Akkermansia muciniphila Amuc_1531 (Anthranilate synthase) [B2ULG5]

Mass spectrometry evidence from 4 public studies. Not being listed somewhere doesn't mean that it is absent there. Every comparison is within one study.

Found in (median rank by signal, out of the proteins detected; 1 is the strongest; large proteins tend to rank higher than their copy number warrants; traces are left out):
* cultured cells — no. 250 of 1100 (2 studies, 170 to 330)
* feces (Mus musculus with Bacteroides caecimuris with Akkermansia muciniphila) — no. 2300 of 3900 (1 study)

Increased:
* added Akkermansia muciniphila vs Bacteroides caecimuris alone, in control mice, in feces of gnotobiotic mice colonized with Bacteroides caecimuris: quantified only in wild type, +Akkermansia (n=6)
* added Akkermansia muciniphila vs Bacteroides caecimuris alone, in Hsp60-deleted mice, in feces of gnotobiotic mice colonized with Bacteroides caecimuris: quantified only in Hsp60 deletion, +Akkermansia (n=6)

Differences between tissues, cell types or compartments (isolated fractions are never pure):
* extracellular vesicles vs EV-free supernatant, in secreted fractions of Akkermansia muciniphila culture medium: 5x lower (n=3)